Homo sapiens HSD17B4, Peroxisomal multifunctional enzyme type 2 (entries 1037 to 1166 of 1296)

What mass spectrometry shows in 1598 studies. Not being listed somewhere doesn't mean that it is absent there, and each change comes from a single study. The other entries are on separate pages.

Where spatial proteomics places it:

- peroxisome [U2OS cells, Flp-In 293 cells, MRC-5 cells, fibroblasts, liver, HEK293 cells, SGBS adipocytes, THP-1 cells, iPSC-CMs, CFBE41o- cells]

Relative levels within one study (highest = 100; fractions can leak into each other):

- fractions of HEK293 cells: crude membranes 100, plasma membrane 61, whole 12, cytosol 5
- HCC70 cells 100, MCF7 cells 90, HCC1187 cells 82, BT-549 cells 80, down to HCC1569 cells 31
- HCC1419 cells 100, T47D cells 91, MCF7 cells 85, HCC38 cells 77, down to BT-20 cells 32
- MDA-MB-453 cells 100, MDA-MB-468 cells 85, BT-549 cells 78, MDA-MB-231 cells 75, down to HCC2157 cells 29
- induced pluripotent stem cells 100, neural progenitor cells 49, cortical neurons 41
- hepatocytes 100, Kupffer cells 17, hepatic stellate cells 9, liver sinusoidal endothelial cells 4
- embryonic stem cells 100, foreskin fibroblasts 59, embryoid bodies 53
- SUP-B15 cells cell surface 100, TOM-1 cells cell surface 95, BV-173 cells cell surface 82, RS4;11 cells cell surface 39, down to KOPN-8 cells cell surface 12
- MDA-MB-415 cells 100, HCC1937 cells 33, T47D cells 29, MCF7 cells 27, down to BT-20 cells 2
- MM1 cells 100, ME-1 cells 90, SIG-M5 cells 80, MOLM-13 cells 75, down to KG-1a cells 19
- A375 cells 100, SH-4 cells 90, G-361 cells 89, SK-MEL-3 cells 79, down to SK-MEL-1 cells 49
- P30-OHKUBO cells 100, 697 cells 98, NALL-1 cells 95, HAL-01 cells 87, down to COG-LL-394h cells 19
- SU.86.86 cells 100, TT cells 91, COR-L24 cells 52, KYSE-270 cells 49
- embryonic stem cells 100, foreskin fibroblasts 82, 2102Ep cells 40
- lung alveoli 100, mature scar 31, fibroblastic foci 17
- spinal cord 100, cerebellar white matter 83, cerebellar cortex 73, striatum 63, down to lateral ganglionic eminence 44
- Caco-2 cells membranes 100, PNT2 cells membranes 77, SK-BR-3 cells membranes 26
- induced pluripotent stem cells 100, iPSC-derived endothelial cells 45, HUVEC 33
- fractions of trophectoderm stem cells: nanovesicles 100, whole 37, extracellular vesicles 6
- HEK293T cells 100, HCT116 cells 71, RPE1 cells 57, U2OS cells 55
- PLC/PRF/5 cells 100, SNU-387 cells 91, HuH-6 cells 88, Huh7 cells 87, down to PH5CH hepatocytes 37
- MCF7 cells 100, SK-MEL-2 cells 98, NCI-H2030 cells 83, Jurkat cells 81, down to NCI-H1975 cells 47
- AsPC-1 cells 100, Panc 10.05 cells 94, HPAC cells 88, MIA PaCa-2 cells 65, down to SW1990 cells 54
- HepG2 cells 100, LNCaP cells 87, A549 cells 85, GAMG cells 66, down to U2OS cells 20
- PLC/PRF/5 cells 100, SNU-387 cells 91, Huh-6 cells 89, Huh7 cells 87, down to PH5CH cells 37
- NCI-H1437 cells culture medium 100, NCI-H23 cells culture medium 60, NCI-H1975 cells culture medium 34
- GIN8 cells 100, astrocytes 91, GIN28 cells 81, GIN31 cells 22
- astrocytes membranes 100, GIN8 cells membranes 96, GIN28 cells membranes 71, GIN31 cells membranes 41
- OVSAHO cells 100, SK-OV-3 cells 90, CaOV3 cells 76, IGROV1 cells 66, down to ES-2 cells 33
- bone marrow reticulocytes 100
- gastric tumor tissue 100, gastric tumor stroma 20, gastric tumor tissue immune cells 19
- NOMO-1 cells 100, K562 cells 46, MOLM-16 cells 28
- fractions of HEK293T cells: REEP5-positive ER membrane vesicles 100, microsomes 43, whole 16
- fractions of HEK293T cells: SEC61b-positive ER membrane vesicles 100, microsomes 65, whole 26
- fractions of MDA-MB-231 cells: motile vesicles 100, blebbisomes 41, large extracellular vesicles 39, small extracellular vesicles 3

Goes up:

- 6 Gy irradiation (48 h) vs untreated, in PBRM1 knockout cells — human 1BR3-hTERT immortalized fibroblasts — 1.4x (n=2)
- actinomycin D + nutlin-3a vs untreated — human A549 lung carcinoma cells (lysate) — 2.6x (n=3)
- adrenocortical tumour vs normal adrenal tissue — adrenal gland tissue from children — 1.5x (n=32)
- osteogenic induction for 14 days vs growth medium (day 0), mock control cells — human ASC/TERT1 adipose-derived mesenchymal stem cells carrying an empty vector — 1.5x (n=3)
- ARDS vs healthy control — sorted CD14++CD16- classical blood monocytes of adults — 2.7x (n=4)
- leukocyte adhesion deficiency vs healthy — purified blood neutrophil granulocytes from humans — 1.7x (n=3)
- adipogenic differentiation (14 days) vs undifferentiated — human bone marrow-derived mesenchymal stromal cells expanded in culture — 2.4x (n=5)
- 50 µM morphine (24 h) vs untreated — extracellular vesicles released by primary human brain microvascular endothelial cells grown in culture — 1.7x (n=3)
- hESC-macrophage engraftment vs no macrophages, day 3 — engineered cardiac microtissues from human embryonic stem cell-derived cardiomyocytes and fibroblasts — 1.9x (n=7)
- hESC-macrophage engraftment vs no macrophages, day 14 — engineered cardiac microtissues from human embryonic stem cell-derived cardiomyocytes and fibroblasts — 1.6x (n=9)
- conversion into adipocyte-like cells vs non-converted fibroblasts — normal human dermal fibroblasts cultured in vitro — 1.5x (n=6)
- 120 days of differentiation vs undifferentiated stem cells — human neocortex-derived neuroepithelial stem cell cultures — 2.3x (n=2)
- rosiglitazone vs solvent control — adipocytes differentiated in culture from stromal vascular fraction cells of human subcutaneous adipose tissue — 7.3x (n=7)
- toxic epidermal necrolysis vs healthy skin — pan-cytokeratin-positive keratinocytes laser-microdissected from FFPE skin biopsies of people — 1.6x (n=5)
- gefitinib-resistant HCC827/GR vs parental HCC827 — human HCC827 lung adenocarcinoma cells — 1.7x (n=3)
- chronic heat stress 39 °C for 4 days vs 37 °C, wild type — human HEK293T cells — 2x (n=3)
- MG132 vs DMSO in cysteine-free medium — human HEK293T cells — 1.7x (n=4)
- 14 days on 2D polystyrene vs day 0 — CD34-positive hematopoietic stem cells from mobilized peripheral blood of healthy donors, expanded in vitro — 2.2x (n=4)
- 14 days on 3D PDMS scaffolds vs day 0 — CD34-positive hematopoietic stem cells from mobilized peripheral blood of healthy donors, expanded in vitro — 2.2x (n=4)
- venetoclax-azacitidine resistant subline vs parental — human HL-60 acute myeloid leukemia cells — 2.2x (n=4)
- sodium butyrate (0.5 mM, 5 days) vs undifferentiated — human HL-60 clone 15 cells — 1.7x (n=4)
- sodium butyrate plus IL-5 (5 days) vs undifferentiated — human HL-60 clone 15 cells — 1.7x (n=4)
- PSTK knockout vs wild type — human HT-1080 cells — 1.6x (n=5)
- PSTK knockout vs wild type, both treated with BSO — human HT-1080 cells — 1.6x (n=5)
- ionizing radiation-induced senescence vs proliferating cells — human hTERT RPE-1 retinal pigment epithelial cells — 1.6x (n=4)
- MERS-CoV infection (24 h) vs mock — human Huh7 hepatoma cells — 1.5x (n=3)
- poliovirus (4 h) vs mock — polysomes isolated from human Huh7 cells — 2.1x (n=3)
- replicative senescent vs proliferative, both ATP-supplemented — NP-40-soluble fraction of human IMR90 lung fibroblasts — 1.5x (n=4)
- induced hepatocytes vs iPSCs, both control — induced hepatocytes differentiated from human iPSCs in culture vs human induced pluripotent stem cells — 3.2x (n=5)
- ATG12 knockout vs wild type — day-12 induced neurons derived from human H9 embryonic stem cells — 1.5x (n=4)
- ATG12 knockout vs wild type — human H9 embryonic stem cell-derived induced neurons at day 20 of differentiation — 1.7x (n=4)
- aneurysm tissue without thrombus vs control aorta — infrarenal abdominal aorta tissue from human adults — 1.8x (n=5)
- day 13 of differentiation vs day 0 iPSCs — human Ff-I01 iPSCs differentiated into hepatocyte-like cells in 2D culture — 1.7x (n=3)
- day 17 of differentiation vs day 0 iPSCs — human Ff-I01 iPSCs differentiated into hepatocyte-like cells in 2D culture — 5x (n=2)
- day 21 of differentiation vs day 0 iPSCs — human Ff-I01 iPSCs differentiated into hepatocyte-like cells in 2D culture — 3.5x (n=3)
- chromophobe renal cell carcinoma tumour vs adjacent healthy kidney tissue — adjacent non-tumour kidney tissue from patients with chromophobe renal cell carcinoma — 1.7x (n=10)
- hypoxia (1% O2, 48 h) vs normoxia at day 20 — iPSC-derived kidney organoids at day 20 of differentiation — 1.7x (n=4)
- differentiation day 3 (72 h) vs proliferating myoblasts (day -1) — immortalized human KM155C25 skeletal muscle satellite cells — 1.4x (n=3)
- differentiation day 4 (96 h) vs proliferating myoblasts (day -1) — immortalized human KM155C25 skeletal muscle satellite cells — 1.7x (n=3)
- hepatocellular carcinoma vs intrahepatic cholangiocarcinoma on normal liver — fresh-frozen tumour tissue from patients with liver or bile duct cancers — 5.9x (n=6)
- severe alcohol-related hepatitis vs healthy liver — RIPA-insoluble protein fraction of human liver tissue — 1.5x (n=11)
- CL1-5 cell line vs CL1-0 cell line — membrane proteins from human lung adenocarcinoma cell lines — 1.8x (n=3)
- fibrotic uninvolved airways vs non-fibrotic control airways — airway cells laser-microdissected from human lung tissue sections — 2.8x (n=6)
- fibrotic honeycomb airways vs non-fibrotic control airways — airway cells laser-microdissected from human lung tissue sections — 2.4x (n=6)
- M1 macrophages vs monocytes — monocyte-derived myeloid cells from healthy human blood donors vs monocytes from healthy human blood donors — 3.5x (n=3)
- M2 macrophages vs monocytes — monocyte-derived myeloid cells from healthy human blood donors vs monocytes from healthy human blood donors — 3.5x (n=3)
- co-culture with neural progenitor cells vs spheroids alone — human MCF-7 breast cancer cells FACS-sorted from 3D spheroids — 1.4x (n=4)
- tamoxifen-resistant (TAMR) vs parental, both serum-starved and unstimulated — human MCF7 breast cancer cells — 1.6x (n=3)
- palbociclib (7 days) vs DMSO, in serum-containing medium — human MDA-MB-231 breast cancer cells — 2x (n=2)
- palbociclib (7 days) vs DMSO, serum-free medium for the last 24 h — human MDA-MB-231 breast cancer cells — 1.9x (n=3)
- E14 (1 µM, 18 h) vs DMSO — human MM.1S multiple myeloma cells — 1.7x (n=4)
- RMC-7977 (168 h) vs DMSO — human PANC-1 pancreatic cancer cells — 1.7x (n=3)
- acinar cell carcinoma vs normal — formalin-fixed paraffin-embedded pancreas tissue from people — 1.8x (n=9)
- sotorasib (5 days) vs DMSO — human pancreatic ductal adenocarcinoma cells — 1.6x (n=3)
- day 59 duct-like organoids vs day 13 pancreatic progenitors — pancreatic cells differentiated in vitro from human embryonic stem cell line HUES8 — 1.9x (n=3)
- 5 uM brequinar (24 h) vs DMSO — human PaTu-8988T pancreatic cancer cells — 1.4x (n=3)
- compound T (48 h) vs DMSO — human PC3 cells — 1.6x (n=3)
- ZNF217 knockout vs wild type — human RC-K8 lymphoma cell clones — 1.6x (n=4)
- day 8 vs day 0 of neuronal induction, 2D culture — human ReNcell neural stem cells differentiated into neurons — 2.2x (n=2)
- day 18 vs day 0 of neuronal induction, 2D culture — human ReNcell neural stem cells differentiated into neurons — 2.2x (n=2)
- day 8 vs day 0 of neuronal induction, 3D culture — human ReNcell neural stem cells differentiated into neurons — 1.7x (n=2)
- day 18 vs day 0 of neuronal induction, 3D culture — human ReNcell neural stem cells differentiated into neurons — 1.9x (n=2)
- miR-143 mimic vs scrambled control miRNA — primary human retinal endothelial cells — 1.5x (n=4)
- palbociclib 6 days vs 2 days — human RPE1 cells arrested in G1 with palbociclib — 1.4x (n=3)
- palbociclib alone (enlarged) vs palbociclib plus Torin1 for 6 days — human RPE1 cells arrested in G1 with palbociclib — 1.3x (n=3)
- rosiglitazone vs DMSO (8 days) — in vitro differentiated human SGBS adipocytes — 1.5x (n=3)
- differentiation for 10 days vs undifferentiated, wild type — human SH-SY5Y neuroblastoma cells — 1.5x (n=3)
- psoriatic lesional skin vs healthy skin — skin biopsies of human volunteers and psoriasis patients — 1.9x (n=5)
- lesional vs normally looking skin of psoriasis patients — skin biopsies of human volunteers and psoriasis patients — 1.8x (n=5)
- 2 days after wounding vs 1 day after wounding — full-thickness skin biopsies from leg wounds of healthy older adults — 1.4x (n=14)
- 7 days after wounding vs 1 day after wounding — full-thickness skin biopsies from leg wounds of healthy older adults — 1.5x (n=14)
- abrocitinib 4 weeks vs before treatment, lesional skin — skin tape strips from adults with moderate-to-severe atopic dermatitis, abrocitinib arm — 1.5x (n=11)
- FB23-2 (8 µM, 24 h) vs DMSO — patient-derived SU-DIPGXIII diffuse midline glioma cells — 1.9x (n=3)
- chronic vs acute stimulation at day 8 — in vitro stimulated primary human T cells — 1.5x (n=3)
- Semliki Forest virus infection vs mock — human THP-1 cells — 1.6x (n=4)
- MVA infection (12 h) vs mock-infected (12 h) — PMA-differentiated human THP-1 macrophages — 1.4x (n=2)
- MVA infection with cytosine arabinoside (12 h) vs mock-infected (12 h) — PMA-differentiated human THP-1 macrophages — 1.4x (n=2)
- PMA-differentiated M0 macrophages vs undifferentiated THP-1 monocytes — PMA-differentiated human THP-1 macrophages vs human THP-1 cells — 2.6x (n=3)

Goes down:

- dBET6-resistant vs parental — human A1847 ovarian cancer cells — 1.9x (n=4)
- thalidomide-degrader-resistant vs parental — human A1847 ovarian cancer cells — 1.7x (n=4)
- 7 days storage vs immediate processing, citrate tube — large extracellular vesicles isolated from blood plasma of healthy adults — 4.1x (n=3)
- day 43 vs day 0 of differentiation — human cerebral organoids derived from stem cells — 1.4x (n=4)
- day 70 vs day 0 of differentiation — human cerebral organoids derived from stem cells — 1.5x (n=4)
- day 120 vs day 0 of differentiation — human cerebral organoids derived from stem cells — 1.5x (n=4)
- interferon gamma (600 ng/ml, 48 h) vs DMSO vehicle control — colorectal cancer patient-derived organoid cells expanded in culture — 1.5x (n=3)
- cortical organoids (IDMA medium) vs undifferentiated iPSCs — 10-week cortical organoids differentiated from human induced pluripotent stem cells vs human induced pluripotent stem cells (UCLiOO017-A-1 line) — 1.8x (n=3)
- cortical organoids (BrainPhys medium) vs undifferentiated iPSCs — 10-week cortical organoids differentiated from human induced pluripotent stem cells vs human induced pluripotent stem cells (UCLiOO017-A-1 line) — 1.6x (n=3)
- doxycycline-induced anti-PRSS35 shRNA vs anti-PRSS35 shRNA without doxycycline (DMSO) — extracellular matrix purified from cultured human dermal fibroblasts with inducible shRNA, treated with sorbitol — 1.8x (n=3)
- embryoid body differentiation vs undifferentiated stem cells — embryoid bodies differentiated from human HS980 embryonic stem cells vs human HS980 embryonic stem cells — 1.9x (n=3)
- invasive carcinoma vs FOXJ1-negative epithelium — laser-microdissected epithelial cells from human fallopian tube lesions and high-grade serous carcinoma — 1.6x (n=6)
- LYSET knockout vs wild type — lysosomes purified from human HEK293T cells — 3x (n=3)
- HNF4A DNA-binding domain deletion vs wild type, at day 9 — hepatic progenitor cells (day 9 of differentiation) derived from human embryonic stem cells — 3.9x (n=4)
- HNF4A DNA-binding domain deletion vs wild type, at day 16 — immature hepatocytes (day 16 of differentiation) derived from human embryonic stem cells — 4.5x (n=4)
- 25 µM mitragynine (24 h) vs DMSO vehicle — human HT-29 colorectal adenocarcinoma cells — 1.5x (n=5)